== Uncharacterized protein (BRD1), Gallus gallus ==

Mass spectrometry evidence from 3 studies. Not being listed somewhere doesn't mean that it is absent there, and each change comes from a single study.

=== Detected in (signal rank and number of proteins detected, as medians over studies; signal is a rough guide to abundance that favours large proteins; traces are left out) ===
chondrogenic micromass culture: rank 3300 of 5900 (1 study)
bursa of Fabricius (Gallus gallus with Reticuloendotheliosis virus): rank 3500 of 5600 (1 study)
DT40 cells: rank 4200 of 6100 (1 study)

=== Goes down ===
chondrogenic micromass cultures from chicken embryonic limb bud chondroprogenitor cells; day 6 vs day 1 of chondrogenic culture: 2.5x (n=3)